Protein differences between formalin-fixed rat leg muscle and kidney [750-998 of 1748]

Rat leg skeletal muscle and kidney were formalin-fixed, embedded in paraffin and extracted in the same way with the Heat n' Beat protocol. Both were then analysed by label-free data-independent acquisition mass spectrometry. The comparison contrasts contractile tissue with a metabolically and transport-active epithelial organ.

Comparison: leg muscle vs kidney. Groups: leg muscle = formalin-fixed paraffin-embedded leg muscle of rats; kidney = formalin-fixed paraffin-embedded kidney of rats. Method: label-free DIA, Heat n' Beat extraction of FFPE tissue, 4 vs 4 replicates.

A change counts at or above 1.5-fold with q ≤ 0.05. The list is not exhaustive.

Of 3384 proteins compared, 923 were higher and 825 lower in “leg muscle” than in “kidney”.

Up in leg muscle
Gene name	Accession	Description	Factor
Oxr1	Q4V8B0	Oxidation resistance protein 1	3.3x
Bpgm	Q6P6G4	Phosphoglycerate mutase	3.3x
Cdc34	D4A453	Cell division cycle 34, ubiqiutin conjugating enzyme	3.3x
Cybb	Q9ERL1	NADPH oxidase 2	3.3x
Ranbp3	M0R5Q3	RAN binding protein 3	3.2x
Ltbp4	A0A0G2K588	Latent-transforming growth factor beta-binding protein 4	3.2x
Acsl1	P18163	Long-chain-fatty-acid--CoA ligase 1	3.2x
Cspg4	F1LS79	Chondroitin sulfate proteoglycan 4	3.2x
Fasn	P12785	Fatty acid synthase	3.2x
Mcm2	D3ZP96	DNA replication licensing factor MCM2	3.2x
Ppp1r9b	O35274	Neurabin-2	3.2x
Niban1	Q9ESN0	Protein Niban 1	3.2x
Vwf	A0A8I6AF98	von Willebrand factor	3.2x
Tmem65	A0A8I6AVM0	Transmembrane protein 65	3.2x
Aldh1a3	Q8K4D8	Retinaldehyde dehydrogenase 3	3.2x
Slc27a1	A0A8I5YCE2	long-chain-fatty-acid--CoA ligase	3.2x
Tpm4	P09495	Tropomyosin alpha-4 chain	3.2x
Erc1	A0A0G2JYT1	ELKS/RAB6-interacting/CAST family member 1	3.2x
Tacc2	A0A0G2K598	Transforming, acidic coiled-coil containing protein 2	3.1x
Slmap	A0A0G2JWA5	Sarcolemmal membrane-associated protein	3.1x
Gda	A0A8I6AI81		3.1x
Nipsnap2	Q5RK08	Glioblastoma amplified sequence	3.1x
Man2a2	A0A0G2JWG1	Alpha-mannosidase	3.1x
Armt1	Q6AYT5	Damage-control phosphatase ARMT1	3.1x
Itga5	A0A8I5YCC9		3.1x
Cul5	Q9JJ31	Cullin-5	3.1x
R3hcc1	A0A8I6ABI5	R3H domain and coiled-coil containing 1	3.1x
Ighm	A0A8I6APC0	Immunoglobulin heavy constant epsilon	3.1x
Ubfd1	G3V8E4	Ubiquitin family domain containing 1	3.1x
Prune2	A0A8I6A8C3		3.1x
Cd74	P10247	H-2 class II histocompatibility antigen gamma chain	3.1x
Tmem184a	Q4QQS1	Transmembrane protein 184A	3.1x
Evl	F1M8I7	Ena/VASP-like protein	3x
Glo1	Q6P7Q4	Lactoylglutathione lyase	3x
Aamdc	A0A8I6GHU8	Mth938 domain-containing protein	3x
Trappc12	D3ZE49	Trafficking protein particle complex subunit 12	3x
Prdx4	Q9Z0V5	Peroxiredoxin-4	3x
Ahnak	A0A0G2JUA5	AHNAK nucleoprotein	3x
Traf2	B5DFH7	TNF receptor-associated factor	3x
Dnaja4	Q4QR73	DnaJ (Hsp40) homolog, subfamily A, member 4	3x
Golga4	Q5U4E6	Golgin subfamily A member 4	3x
Ube2b	A0A8I6ANY2	E2 ubiquitin-conjugating enzyme	3x
Cyrib	A0A0G2JXI6	CYFIP related Rac1 interactor B	3x
Sco1	G3V985		2.9x
Kpna1	P83953	Importin subunit alpha-5	2.9x
Optn	Q8R5M4	Optineurin	2.9x
Pfkfb2	R9PXY6	6-phosphofructo-2-kinase/fructose-2,6-bisphosphatase 2	2.9x
Gbf1	F1M8X9	Golgi brefeldin A resistant guanine nucleotide exchange factor 1	2.9x
Ubqln4	D4A3P1	Ubiquilin-4	2.9x
Myadm	Q6VBQ5	Myeloid-associated differentiation marker	2.9x
Mfge8	P70490	Lactadherin	2.9x
Epm2aip1	F1M471	EPM2A interacting protein 1	2.9x
Slc12a2	A0A8I5ZP25	Solute carrier family 12 member 2	2.9x
ENSRNOG00000066971	A0A8I6AH36	Ig-like domain-containing protein	2.9x
Pacs2	A0A8I6A754	Phosphofurin acidic cluster sorting protein 2	2.9x
Ntmt1	Q5BJX0	N-terminal Xaa-Pro-Lys N-methyltransferase 1	2.9x
Vapb	Q9Z269	Vesicle-associated membrane protein-associated protein B	2.9x
Fam114a1	A0A8I5ZXD6	Family with sequence similarity 114, member A1	2.8x
Plcg1	G3V845	1-phosphatidylinositol 4,5-bisphosphate phosphodiesterase gamma	2.8x
Lama4	F1LTF8	Laminin subunit alpha-4	2.8x
Gda	Q9WTT6	Guanine deaminase	2.8x
S100a10	P05943	Protein S100-A10	2.8x
Cab39l	A0A8I6AF07		2.8x
Coq9	Q68FT1	Ubiquinone biosynthesis protein COQ9, mitochondrial	2.8x
Spart	E9PT90	Spartin	2.8x
Prkaa2	Q09137	5'-AMP-activated protein kinase catalytic subunit alpha-2	2.8x
ENSRNOG00000067079	A0A8I6AB22	Ig-like domain-containing protein	2.8x
Parp14	F1LZ05	Poly [ADP-ribose] polymerase	2.8x
Amph	O08838	Amphiphysin	2.8x
Fkbp3	G3V6L9	peptidylprolyl isomerase	2.8x
Ctps2	Q5U2N0	CTP synthase 2	2.7x
Carm1	Q4AE70	Histone-arginine methyltransferase CARM1	2.7x
Pcyox1	Q99ML5	Prenylcysteine oxidase 1	2.7x
Tubb6	Q4QQV0		2.7x
Anxa6	A0A8I5ZMD4	Annexin	2.7x
Krt19	Q63279	Keratin, type I cytoskeletal 19	2.7x
Pip5k1a	A0A8I6A5T8	Phosphatidylinositol-4-phosphate 5-kinase, type 1, alpha	2.7x
Nme7	Q9QXL7	Nucleoside diphosphate kinase homolog 7	2.7x
Rap2c	D3ZK56	Ras-related protein Rap-2	2.7x
Impdh1	D3ZLZ7	Inosine-5'-monophosphate dehydrogenase 1	2.7x
Snrpc	D3ZCL3	U1 small nuclear ribonucleoprotein C	2.7x
Acaca	A0A8I5ZM24		2.7x
Fam114a2	A0A8I6APK7	Family with sequence similarity 114, member A2	2.7x
Ubap2	A0A0G2JYD1	Ubiquitin-associated protein 2	2.7x
Pon3	Q68FP2	Serum paraoxonase/lactonase 3	2.7x
Psmg1	D4AAH6	Proteasome assembly chaperone 1	2.7x
Exoc4	Q62824	Exocyst complex component 4	2.7x
Cnp	P13233	2',3'-cyclic-nucleotide 3'-phosphodiesterase	2.7x
Fkbp1a	Q62658	Peptidyl-prolyl cis-trans isomerase FKBP1A	2.7x
AABR07028748.1	F1M269	glyceraldehyde-3-phosphate dehydrogenase (phosphorylating)	2.6x
Ppp1r14b	Q8K3F3	Protein phosphatase 1 regulatory subunit 14B	2.6x
Rnf7	A0A8I6AAL1		2.6x
Prkaca	A0A8I6AD31	cAMP-dependent protein kinase catalytic subunit alpha	2.6x
Dhx30	Q5BJS0	ATP-dependent RNA helicase DHX30	2.6x
Celf2	A0A8I5ZWV8	CUGBP, Elav-like family member 2	2.6x
Ola1	A0JPJ7	Obg-like ATPase 1	2.6x
P33monox	Q5U2R6	Putative monooxygenase p33MONOX	2.6x
Rab12	P35284	Ras-related protein Rab-12	2.6x
Cavin2	Q66H98	Caveolae-associated protein 2	2.6x
Ubap1	Q5XIS7	Ubiquitin-associated protein 1	2.6x
Capzb	Q5XI32	F-actin-capping protein subunit beta	2.6x
Rab4b	P51146	Ras-related protein Rab-4B	2.6x
Ipo5	D4A781	Importin 5	2.6x
Kcmf1	B2RZ97	E3 ubiquitin-protein ligase KCMF1	2.6x
Vapa	A0A0G2K8E6	Vesicle-associated membrane protein-associated protein A	2.6x
Pfn2	Q9EPC6	Profilin-2	2.5x
Samd4a	B5DF21	Protein Smaug homolog 1	2.5x
Vps25	P0C0A1	Vacuolar protein-sorting-associated protein 25	2.5x
Rfc2	Q641W4	Replication factor C subunit 2	2.5x
Lrp1b	A0A8I6AQY2		2.5x
Ces1dl1	Q68G49	Carboxylic ester hydrolase	2.5x
Usp19	Q6J1Y9	Ubiquitin carboxyl-terminal hydrolase 19	2.5x
Tagln	P31232	Transgelin	2.5x
Tpt1	P63029	Translationally-controlled tumor protein	2.5x
Plin2	A0A8I5ZQJ5	Perilipin	2.5x
Ywhag	P61983	14-3-3 protein gamma	2.5x
Fscn1	A0A8I6AK10	Fascin	2.5x
Plcd1	G3V9D1		2.5x
Gmfg	Q80T18	Glia maturation factor gamma	2.5x
Cd44	P26051	CD44 antigen	2.5x
Tfrc	Q99376	Transferrin receptor protein 1	2.5x
Limch1	A0A8I6AJT8	LIM and calponin homology domains 1	2.5x
Wdr26	A0A8L2Q1C0	WD repeat-containing protein 26	2.5x
Man2b2	Q7TP34	Ab2-450	2.5x
Prep	O70196	Prolyl endopeptidase	2.5x

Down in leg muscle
Symbol	Accession	Description	Factor
Gnpda1	A0A8I6AB87	Glucosamine-6-phosphate isomerase	3x
Aldh1l1	P28037	Cytosolic 10-formyltetrahydrofolate dehydrogenase	3x
Tmem256	F1LYI7	Transmembrane protein 256	3x
Coa3	D3Z9I1	Cytochrome c oxidase assembly factor 3	3x
Hexim1	Q5M9G1	Protein HEXIM1	2.9x
Pde4dip	Q9WUJ3	Myomegalin	2.9x
Hspa9	A0A8I5ZR52	Stress-70 protein, mitochondrial	2.9x
Oxnad1	A0A0G2K466	Oxidoreductase NAD-binding domain-containing protein 1	2.9x
Nmral1	A0A0G2K5K3	NmrA-like family domain-containing protein 1	2.9x
Rnase4	O55004	Ribonuclease 4	2.9x
Ap3m1	P53676	AP-3 complex subunit mu-1	2.9x
Add1	Q63028	Alpha-adducin	2.9x
Nhlrc3	A0A8I5ZKD4		2.9x
Amdhd2	A0A8I6A4U1	N-acetylglucosamine-6-phosphate deacetylase	2.9x
Gna11	Q9JID2	Guanine nucleotide-binding protein subunit alpha-11	2.9x
Mpst	P97532	3-mercaptopyruvate sulfurtransferase	2.9x
RGD1310429	A0A8I6A492		2.9x
Plpbp	D3ZCA0	Pyridoxal phosphate homeostasis protein	2.9x
Ptms	P04550	Parathymosin	2.9x
Cmas	Q5M963	N-acylneuraminate cytidylyltransferase	2.9x
Ankfy1	A0A8I5Y6Q8	Ankyrin repeat and FYVE domain containing 1	2.9x
Cltc	A0A8I6AGZ0	Clathrin heavy chain	2.9x
Lonp1	Q924S5	Lon protease homolog, mitochondrial	2.8x
Ddx19a	A0A8J8Y6U2	RNA helicase	2.8x
Dock5	A0A8I6ARJ2	Dedicator of cytokinesis 5	2.8x
Pls3	Q63598	Plastin-3	2.8x
Adhfe1	Q4QQW3	Hydroxyacid-oxoacid transhydrogenase, mitochondrial	2.8x
Osbpl11	A0A8I6A240	Oxysterol-binding protein	2.8x
Coasy	Q5XIA5	Bifunctional coenzyme A synthase	2.7x
Isoc1	F2Z3T7	Isochorismatase domain-containing protein 1	2.7x
Ca5b	Q66HG6	Carbonic anhydrase 5B, mitochondrial	2.7x
Picalm	A0A0G2JTT2	Phosphatidylinositol binding clathrin assembly protein	2.7x
Gsto1	Q9Z339	Glutathione S-transferase omega-1	2.7x
Hsph1	Q66HA8	Heat shock protein 105 kDa	2.7x
Ttc7b	A0A0G2JXJ6	Tetratricopeptide repeat domain 7B	2.7x
Echs1	P14604	Enoyl-CoA hydratase, mitochondrial	2.7x
Gsto2	Q6AXV9	Glutathione S-transferase omega-2	2.7x
Ywhaz	P63102	14-3-3 protein zeta/delta	2.7x
Tnc	A0A0G2K1L0	Tenascin	2.7x
Stam	B5DF55	Signal transducing adaptor molecule	2.7x
Ap2a2	P18484	AP-2 complex subunit alpha-2	2.7x
Hibadh	P29266	3-hydroxyisobutyrate dehydrogenase, mitochondrial	2.7x
Arhgap1	D4A6C5	Rho GTPase activating protein 1	2.7x
Cstb	P01041	Cystatin-B	2.7x
Ahcy	P10760	Adenosylhomocysteinase	2.7x
Nhlrc2	A0A8I6APX7	NHL repeat-containing protein 2	2.7x
Rab11b	O35509	Ras-related protein Rab-11B	2.7x
Flnb	A0A0G2JXT8	Filamin B	2.6x
Vwa5a	A0A0H2UH90	von Willebrand factor A domain containing 5A	2.6x
Nans	A0A8I6GKW3	N-acetylneuraminate-9-phosphate synthase	2.6x
Ipo8	A0A0G2K6J6	Importin 8	2.6x
Acat1	P17764	Acetyl-CoA acetyltransferase, mitochondrial	2.6x
Mmut	A0A8I6A0B2	Methylmalonyl-CoA mutase, mitochondrial	2.6x
Tinag	Q66HF6	Tubulointerstitial nephritis antigen-like	2.6x
Pabpc1	Q9EPH8	Polyadenylate-binding protein 1	2.6x
Lrba	A0A0G2JYR4	Lipopolysaccharide-responsive and beige-like anchor protein	2.6x
Add3	Q62847	Gamma-adducin	2.6x
Armc10	B1WBW4	Armadillo repeat-containing protein 10	2.6x
Qdpr	P11348	Dihydropteridine reductase	2.6x
Ppial4g	M0RCZ9	Peptidyl-prolyl cis-trans isomerase	2.6x
F12	D3ZTE0	Coagulation factor XII	2.6x
Eci2	Q5XIC0	Enoyl-CoA delta isomerase 2	2.6x
Lasp1	Q99MZ8	LIM and SH3 domain protein 1	2.6x
Mthfd1	P27653	C-1-tetrahydrofolate synthase, cytoplasmic	2.6x
Txnrd2	Q9Z0J5	Thioredoxin reductase 2, mitochondrial	2.6x
Emilin1	D3Z9E1	Elastin microfibril interfacer 1	2.6x
Akap2	Q5U301	A-kinase anchor protein 2	2.6x
Apoc3	A0A0H2UI39	Apolipoprotein C-III	2.6x
Cnn3	P37397	Calponin-3	2.6x
Ganab	D3ZAN3	Glucosidase II alpha subunit	2.6x
Nt5c2	A0A8L2QH70	Cytosolic purine 5'-nucleotidase	2.6x
Gosr2	O35165	Golgi SNAP receptor complex member 2	2.5x
Ap2m1	P84092	AP-2 complex subunit mu	2.5x
Lyrm7	A0A8L2QWZ4	Complex III assembly factor LYRM7	2.5x
Tmed4	G3V6N2	Transmembrane p24 trafficking protein 4	2.5x
Txn	P11232	Thioredoxin	2.5x
Atad3a	Q3KRE0	ATPase family AAA domain-containing protein 3A	2.5x
Pmm2	F7F1X7	Phosphomannomutase	2.5x
Clint1	A0A0G2JW94	Clathrin interactor 1	2.5x
Fam136a	B0BN94	Protein FAM136A	2.5x
Dhrs7b	Q5RJY4	Dehydrogenase/reductase SDR family member 7B	2.5x
Arfip1	A0A8L2Q6T7	ADP-ribosylation factor interacting protein 1	2.5x
Snx2	B2RYP4	Sorting nexin-2	2.5x
Sacm1l	Q9ES21	Phosphatidylinositol-3-phosphatase SAC1	2.5x
Phb2	Q5XIH7	Prohibitin-2	2.5x
Qng1	F7FM32	Queuosine 5'-phosphate N-glycosylase/hydrolase	2.5x
Rhot1	F7EK49	Mitochondrial Rho GTPase	2.4x
Pgam1	P25113	Phosphoglycerate mutase 1	2.4x
Eci1	P23965	Enoyl-CoA delta isomerase 1, mitochondrial	2.4x
Exoc6	O54923	Exocyst complex component 6	2.4x
Actb	P60711	Actin, cytoplasmic 1	2.4x
Jup	Q6P0K8	Junction plakoglobin	2.4x
Ttll12	D4A1Q9	Tubulin tyrosine ligase like 12	2.4x
ENSRNOG00000066901	A0A8I6A2W1	Histone H2B	2.4x
Cmc1	D3ZTN2	C-x(9)-C motif containing 1	2.4x
Tuba1c	Q6AYZ1	Tubulin alpha-1C chain	2.4x
Cdc42bpb	Q7TT49	Serine/threonine-protein kinase MRCK beta	2.4x
Auh	F1LU71	Methylglutaconyl-CoA hydratase, mitochondrial	2.4x
Ank3	A0A8I5ZUT6		2.4x
Trap1	Q5XHZ0	Heat shock protein 75 kDa, mitochondrial	2.4x
Uck1	B5DF24	Uridine-cytidine kinase	2.4x
Rab35	Q5U316	Ras-related protein Rab-35	2.4x
Timm22	Q9JKW1	Mitochondrial import inner membrane translocase subunit Tim22	2.4x
Dnah8	F1MAM6	Dynein, axonemal, heavy chain 8	2.4x
Ppia	A0A0G2K1P0	Peptidyl-prolyl cis-trans isomerase	2.4x
Acad11	B3DMA2	Acyl-CoA dehydrogenase family member 11	2.4x
Chchd6	D4A7N1	MICOS complex subunit Mic25	2.3x
Mogs	O88941	Mannosyl-oligosaccharide glucosidase	2.3x
Ddi2	A0A8I5Y0Y2	DNA damage inducible 1 homolog 2	2.3x
Lgals5	P47967	Galectin-5	2.3x
Clu	P05371	Clusterin	2.3x
Gng12	A0A8I6GAY3	Guanine nucleotide-binding protein subunit gamma	2.3x
Gk2	A0A8I6AQ25		2.3x
Carhsp1	Q9WU49	Calcium-regulated heat stable protein 1	2.3x
Pck2	A0A8I6AH39	phosphoenolpyruvate carboxykinase (GTP)	2.3x
Cmpk1	Q4KM73	UMP-CMP kinase	2.3x
Phb1	P67779	Prohibitin 1	2.3x
Dnajb1	D3ZUU5	DnaJ heat shock protein family (Hsp40) member B1	2.3x
Ap1g1	A0A8I5Y697	AP-1 complex subunit gamma	2.3x
Ap2s1	P62744	AP-2 complex subunit sigma	2.3x
Mlycd	Q920F5	Malonyl-CoA decarboxylase, mitochondrial	2.3x
Lin7c	Q792I0	Protein lin-7 homolog C	2.3x
Ralb	P36860	Ras-related protein Ral-B	2.3x
Ldhb	P42123	L-lactate dehydrogenase B chain	2.3x